Canis lupus NDUFA2 NADH dehydrogenase [ubiquinone] 1 alpha subcomplex subunit 2

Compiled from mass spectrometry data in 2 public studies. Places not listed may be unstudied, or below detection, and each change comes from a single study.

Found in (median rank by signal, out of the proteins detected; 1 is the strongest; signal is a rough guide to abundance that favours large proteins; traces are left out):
  endothelial colony-forming cells; rank 1900 of 7200 (1 study)

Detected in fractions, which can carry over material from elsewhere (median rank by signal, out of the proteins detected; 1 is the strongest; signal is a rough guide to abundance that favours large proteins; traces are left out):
  cecum, mucus; rank 380 of 2700 (1 study)
  distal colon, mucus; rank 450 of 3600 (1 study)
  jejunum, mucus; rank 550 of 3500 (1 study)
  duodenum, mucus; rank 580 of 3300 (1 study)
  proximal colon, mucus; rank 620 of 3200 (1 study)
  ileum, mucus; rank 800 of 3100 (1 study)